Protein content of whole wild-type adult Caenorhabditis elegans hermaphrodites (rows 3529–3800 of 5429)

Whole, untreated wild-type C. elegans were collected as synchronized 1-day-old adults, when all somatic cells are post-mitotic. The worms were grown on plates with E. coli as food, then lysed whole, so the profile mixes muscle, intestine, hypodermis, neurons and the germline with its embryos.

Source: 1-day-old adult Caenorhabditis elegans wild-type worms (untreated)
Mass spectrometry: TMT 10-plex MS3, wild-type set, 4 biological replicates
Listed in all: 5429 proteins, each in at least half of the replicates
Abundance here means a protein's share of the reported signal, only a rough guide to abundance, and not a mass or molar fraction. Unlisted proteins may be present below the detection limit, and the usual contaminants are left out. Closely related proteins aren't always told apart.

gene name,protein,abundance (ppm)
CELE_Y48A5A.3,Ubiquinol-cytochrome-c reductase complex assembly factor 2,50
dhs-19,"DeHydrogenases, Short chain",50
chp-1,Cysteine and histidine-rich domain-containing protein 1,50
CELE_Y57G11A.2,Vitelline membrane outer layer protein 1,50
CELE_Y71H2B.5,Aminotran_5 domain-containing protein,50
ugt-61,UDP-glucuronosyltransferase,50
ceh-100,C. Elegans Homeobox,50
CELE_Y54F10BM.1,PPM-type phosphatase domain-containing protein,50
rpoa-12,DNA-directed RNA polymerase subunit,50
nbet-1,BET1 homolog,50
CELE_F17E9.5,DUF7087 domain-containing protein,50
CELE_D1086.8,T20D4.11-like domain-containing protein,50
tni-1,Troponin I 1,50
pbs-6,Proteasome subunit beta type-1,50
snrp-40.1,Small Nuclear RibonucleoProtein homolog,50
CELE_R02D3.3,BSD domain-containing protein,50
lnkn-1,Protein linkin,50
CELE_Y57G7A.6,Domain of unknown function WSN domain-containing protein,50
clec-85,C-type LECtin,50
wdr-5.1,WD repeat-containing protein wdr-5.1,50
CELE_Y53F4B.18,Amidase domain-containing protein,49
CELE_F21H7.5,Major sperm protein,49
flap-1,FLi1-Associated Protein homolog,49
jhdm-1,JmjC domain-containing histone demethylation protein 1,49
CELE_K08D8.5,CUB-like domain-containing protein,49
CELE_F49E8.2,C2H2-type domain-containing protein,49
CELE_Y6D1A.1,Ribonuclease H,49
C39B5.6,"Glutamyl-tRNA(Gln) amidotransferase subunit B, mitochondrial",49
chat-1,CDC50 family protein chat-1,49
tag-325,Uncharacterized protein,49
col-38,Cuticle collagen 38,49
CELE_H41C03.3,Uncharacterized protein,49
anat-1,AANAT (Arylalkylamine N-AcetylTransferase) homolog,49
cal-5,CALmodulin related genes,49
ppfr-4,Serine/threonine-protein phosphatase 4 regulatory subunit ppfr-4,49
hgap-2,Heterodimeric GTPase Activating Protein subunit,49
ttll-4,Tubulin polyglutamylase ttll-4,49
capg-1,Condensin complex subunit capg-1,49
CELE_F55G11.2,CUB-like domain-containing protein,49
tlk-1,Tousled-Like Kinase,49
CELE_ZK484.7,Protein-tyrosine-phosphatase,49
CELE_R02D5.7,Uncharacterized protein,49
egg-3,Protein tyrosine phosphatase-like protein egg-3,49
trpp-10,TRansport Protein Particle,48
pie-1,Pharynx and intestine in excess protein 1,48
cids-2,Pol II C-terminal Interaction Domain Suppressor,48
hda-3,Histone deacetylase,48
aat-9,Amino Acid Transporter,48
gop-1,Protein CLEC16A homolog,48
gba-1,Putative glucosylceramidase 1,48
C34C12.2,Fibronectin type-III domain-containing protein,48
rpn-6.2,Probable 26S proteasome regulatory subunit rpn-6.2,48
pir-1,RNA/RNP complex-1-interacting phosphatase homolog,48
CELE_R05D11.9,Sphingomyelin phosphodiesterase 4,48
CELE_D2092.4,Thioredoxin domain-containing protein,48
feh-1,Protein Fe65 homolog,48
set-9,Histone-lysine N-methyltransferase set-9,48
cdk-1,Cyclin-dependent kinase 1,48
CELE_T07A9.10,Syntaxin-binding protein 1,48
CELE_F43H9.4,Glycine N-acyltransferase-like protein,48
CELE_F35G2.1,Sulfhydryl oxidase,48
gls-1,Germline survival defective-1,48
rab-6.1,Ras-related protein rab-6.1,48
daf-25,Dauer abnormal formation protein 25,48
rpom-1,DNA-directed RNA polymerase,48
popl-1,Ribonucleases P/MRP protein subunit popl-1,48
acl-6,"Probable glycerol-3-phosphate acyltransferase, mitochondrial",48
prp-38,Yeast PRP (Splicing factor) related,48
CELE_ZK228.4,N-acetyltransferase domain-containing protein,48
syx-4,Putative syntaxin-4,48
tyms-1,Thymidylate synthase,48
pelo-1,Protein pelota homolog,48
tli-1,ToLlIp homolog,48
CELE_Y55F3BR.6,SHSP domain-containing protein,48
CELE_F18H3.4,Lebercilin domain-containing protein,47
capg-2,CAP-G condensin subunit,47
cids-1,CID domain-containing protein 1,47
slc-25a42,SLC (SoLute Carrier) homolog,47
srr-4,"Serpentine Receptor, class R",47
best-17,Bestrophin homolog 17,47
B0252.5,Uncharacterized protein B0252.5,47
C50F4.1,CHK kinase-like domain-containing protein,47
icln-1,ICLN (ICLn) ion channel homolog,47
CELE_F32A11.3,Prion-like-(Q/N-rich)-domain-bearing protein,47
sphk-1,Sphingosine kinase 1,47
ZK512.7,Uncharacterized protein ZK512.7,47
CELE_F47B3.1,Protein-tyrosine-phosphatase,47
snr-6,Probable small nuclear ribonucleoprotein E,47
bca-1,Beta carbonic anhydrase 1,47
fbxa-72,F-box A protein,47
CELE_F08G2.7,Uncharacterized protein,47
brc-2,DNA repair protein brc-2,47
D1044.1,Uncharacterized kinase-like protein D1044.1,47
pak-1,Serine/threonine-protein kinase pak-1,47
K12H4.5,Uncharacterized protein K12H4.5,47
mnat-1,MNAT (Menage a trois) TFIIH subunit,47
orc-3,ORC (Origin Recognition Complex) subunit,47
nrde-3,Nuclear RNAi defective-3 protein,46
abhd-3.2,Protein abhd-3.2,46
ubc-7,Probable ubiquitin-conjugating enzyme E2 7,46
sec-12,Yeast SEC homolog,46
CELE_F53C11.5,Zf-C3H1 domain-containing protein,46
trip-4,ASC-1,46
mre-11,Double-strand break repair protein mre-11,46
CELE_Y75B8A.14,GPN-loop GTPase 3,46
CELE_F17C11.7,"Phosphatidylinositol glycan, class T",46
inx-3,Innexin-3,46
taf-2,Transcription initiation factor TFIID subunit 2,46
thoc-3,THO Complex (Transcription factor/nuclear export) subunit,46
CELE_T18D3.1,WD repeat-containing protein 89,46
hmg-20,HMG box domain-containing protein,46
CELE_F59A6.5,Phorbol-ester/DAG-type domain-containing protein,46
epg-3,Ectopic P granules protein 3,46
CELE_T04A8.8,Rad60/SUMO-like domain-containing protein,46
cutc-1,Copper homeostasis protein cutC homolog,46
CELE_Y80D3A.9,DUF833-domain-containing protein,46
mrpl-53,"Mitochondrial Ribosomal Protein, Large",46
rars-2,Arginyl(R) Amino-acyl tRNA Synthetase,46
C10G11.8,AAA+ ATPase domain-containing protein,46
CELE_H20J04.6,Transmembrane protein 222,46
tbc-1,TBC (Tre-2/Bub2/Cdc16) domain family,46
pid-5,Protein pid-5,46
C05D2.10,WD repeat-containing protein 37,46
CELE_K09F6.3,Protein-tyrosine-phosphatase,46
CELE_K12H6.6,Uncharacterized protein,46
B0280.13,WH1 domain-containing protein,46
herc-1,HECT and RCC domain E3 ubiquitin ligase,45
CELE_Y37H2A.14,Transmembrane protein,45
dhs-24,"DeHydrogenases, Short chain",45
CELE_T28C12.2,Major facilitator superfamily (MFS) profile domain-containing protein,45
zen-4,Kinesin-like protein,45
C27F2.4,Methyltransferase BUD23,45
exos-3,EXOSome (Multiexonuclease complex) component,45
pcs-1,Glutathione gamma-glutamylcysteinyltransferase,45
xnp-1,Transcriptional regulator ATRX homolog,45
fcho-1,FCH domain Only (FCH stands for Fes/CIP4 homology domain),45
C45G9.9,Uncharacterized protein C45G9.9,45
CELE_T08A11.1,DEP domain-containing protein,45
dxbp-1,Downstream of XBP-1,45
etr-1,ELAV-Type RNA binding-protein family,45
clec-79,C-type LECtin,45
cdc-48.3,ATPase family protein 2 homolog,45
CELE_T24B8.4,WH2 domain-containing protein,45
CELE_F59B1.8,CHK kinase-like domain-containing protein,45
larp-5,LARP (RNA binding La related protein) homolog,45
saeg-2,Suppressor of activated egl-4 protein 2,45
gkow-1,G-patch domain and KOW motifs-containing protein homolog 1,45
ndc-80,Kinetochore protein ndc-80,45
abhd-11.2,ABHydrolase Domain containing homolog,45
cyp-44A1,Probable cytochrome P450 CYP44,45
CELE_H28G03.2,WW domain-binding protein 11,45
aakg-5,AMP-Activated protein Kinase Gamma subunit,45
F37A4.1,Uncharacterized protein F37A4.1,44
CELE_F37C12.3,Acyl carrier protein,44
CELE_LLC1.2,DUF19 domain-containing protein,44
CELE_W06B4.1,Lipase_3 domain-containing protein,44
ddx-35,Probable ATP-dependent RNA helicase DHX35 homolog,44
CELE_F26E4.4,DNA-directed RNA polymerase III subunit RPC4,44
rbbp-5,Retinoblastoma-binding protein homolog 5,44
dec-7,Defecation cycle abnormal dec-7,44
srp-6,Serine or cysteine protease inhibitor,44
CELE_W01B11.6,Thioredoxin domain-containing protein,44
ikb-1,I Kappa B homolog,44
rpap-2,Putative RNA polymerase II subunit B1 CTD phosphatase rpap-2,44
ire-1,Serine/threonine-protein kinase/endoribonuclease ire-1,44
gbh-1,Probable gamma-butyrobetaine dioxygenase,44
gsto-1,Glutathione transferase omega-1,44
mek-1,Dual specificity mitogen-activated protein kinase kinase mek-1,44
mig-15,Serine/threonine-protein kinase mig-15,44
C39D10.3,ethanolamine-phosphate cytidylyltransferase,44
F46B6.12,UPF0587 protein F46B6.12,44
ubh-1,Ubiquitin carboxyl-terminal hydrolase,44
C27A7.6,MFS domain-containing protein,44
CELE_Y38C1AA.7,DUF7087 domain-containing protein,44
B0001.7,Movement protein,44
phf-5,PHD finger-like domain-containing protein 5A,44
gldi-3,Germ layers disorganized gldi-3,44
CELE_Y6B3B.9,C2H2-type domain-containing protein,44
CELE_H04M03.3,"DeHydrogenases, Short chain",44
romo-1,(Reactive Oxygen species MOdulator) homolog,44
cox-16,"Cytochrome c oxidase assembly protein COX16 homolog, mitochondrial",44
rfc-4,Replication factor C subunit 4,44
exc-13,Excretory canal abnormal exc-13,44
CELE_Y37H9A.1,Copper transport protein 86,44
wdr-48,WD repeat-containing protein 48 homolog,44
CELE_ZC434.7,Cytochrome c oxidase assembly factor 6 homolog,44
moc-2,MOlybdenum Cofactor biosynthesis,44
snr-1,Small nuclear ribonucleoprotein Sm D3,44
CELE_Y39A1A.24,Secreted protein,44
oac-46,O-ACyltransferase homolog,44
parg-1,Poly Adp-Ribose (ADP-ribose) Glycohydrolase,44
dao-2,Dauer or Aging adult Overexpression,44
C52E4.7,Histidine kinase,44
CELE_Y73F8A.27,2Fe-2S ferredoxin-type domain-containing protein,44
CELE_Y106G6A.4,BAR domain-containing protein,44
cft-1,Cystic Fibrosis Transmembrane conductance regulator homolog,43
mat-2,Anaphase-promoting complex subunit 1,43
F25B5.5,CDK5RAP1-like protein,43
scp-1,SREBP Cleavage activating Protein (SCAP) homolog,43
vps-15,Related to yeast Vacuolar Protein Sorting factor,43
F19C6.2,Uncharacterized protein F19C6.2,43
CELE_Y32H12A.7,ABC1 atypical kinase-like domain-containing protein,43
cnnm-1,Metal transporter cnnm-1,43
CELE_F19C7.2,Serine protease K12H4.7,43
C38C10.2,Uncharacterized transporter slc-17.2,43
clec-73,C-type LECtin,43
bud-31,Protein BUD31 homolog,43
lys-7,Lysozyme-like protein 7,43
CELE_Y76B12C.6,TPR_REGION domain-containing protein,43
chd-3,Chromodomain-helicase-DNA-binding protein 3 homolog,43
ech-1.1,Enoyl-CoA Hydratase,43
fipp-1,Factor Interacting with Poly(A) Polymerase,43
ndx-9,NAD-capped RNA hydrolase ndx-9,43
bcmo-2,"Beta-Carotene 15,15'-MonoOxygenase",43
ZK512.4,Signal recognition particle 9 kDa protein,43
nxf-2,Nuclear RNA export factor 2,43
dnc-3,DyNactin Complex component,43
pap-1,Poly-A Polymerase,43
ttr-47,TransThyretin-Related family domain,43
CELE_H42K12.3,Apple domain-containing protein,43
acl-4,ACyLtransferase-like,43
tbc-3,TBC (Tre-2/Bub2/Cdc16) domain family,43
CELE_F09F7.5,CRIB domain-containing protein,43
tap-1,TGF-beta-activated kinase 1 and MAP3K7-binding protein 1,43
cyp-35a2,CYtochrome P450 family,43
pole-1,DNA polymerase,43
CELE_W05F2.4,E3 ubiquitin-protein ligase TRIP12,43
tba-7,Tubulin alpha chain,42
dhcr-24,Delta(24)-sterol reductase homolog dhcr-24,42
B0281.3,RING-type domain-containing protein,42
rep-1,Rab proteins geranylgeranyltransferase component A 1,42
kin-18,Serine/threonine-protein kinase SULU,42
hira-1,Protein HIRA,42
stn-1,Syntrophin-1,42
nop-1,Pseudocleavage protein nop-1,42
ttr-27,TransThyretin-Related family domain,42
nuaf-3,NADH:Ubiquinone oxidoreductase Assembly Factor,42
pifk-1,PhosphoInositide Four Kinase (PI-4 Kinase),42
CELE_F46B6.5,LisH domain-containing protein,42
B0334.4,PRELI/MSF1 domain-containing protein,42
xpf-1,(Xeroderma Pigmentosum group F) DNA repair gene homolog,42
CELE_F13D11.4,NAD-dependent epimerase/dehydratase domain-containing protein,42
CELE_Y51A2D.18,Major facilitator superfamily (MFS) profile domain-containing protein,42
maco-1,Macoilin,42
cpr-4,Cathepsin B-like cysteine proteinase 4,42
ugt-30,UDP-glucuronosyltransferase,42
crn-5,Exosome complex component RRP46 homolog,42
CELE_W06B4.2,N-acetyl-D-glucosamine kinase,42
CELE_F40F4.7,N-terminal methionine N(alpha)-acetyltransferase NatE,42
ced-1,Cell death abnormality protein 1,42
CELE_Y54E10BR.2,ADP-ribosylation factor-related protein 1,42
CELE_R12B2.2,Golgin-45,42
sun-1,Sun domain-containing protein 1,42
CELE_T01G5.1,Protein kinase domain-containing protein,42
R05D3.9/R05D3.10,Uncharacterized protein R05D3.9,42
knl-2,Kinetochore null protein 2,42
CELE_Y52E8A.3,protein-disulfide reductase,42
C31H1.8,OOcyte Partner of Spe-11 (Oops-1),42
ekl-4,DNA methyltransferase 1-associated protein 1,42
col-149,COLlagen,42
pud-3,5C820,41
hsf-1,Heat shock transcription factor hsf-1,41
mrps-21,"Mitochondrial Ribosomal Protein, Small",41
tdc-1,Tyrosine decarboxylase,41
mlc-5,Myosin-2 essential light chain,41
CELE_T20B3.1,Choline/carnitine acyltransferase domain-containing protein,41
Y105C5B.9,Phytanoyl-CoA dioxygenase domain-containing protein 1 homolog,41
CELE_F20D1.3,Protein Skeletor,41
CELE_Y67D8A.2,Phosphorylase b kinase regulatory subunit,41
mdt-22,Mediator of RNA polymerase II transcription subunit 22,41
set-3,SET domain-containing protein 3,41
cpin-1,CyPIN (Guanine aminohydrolase) homolog,41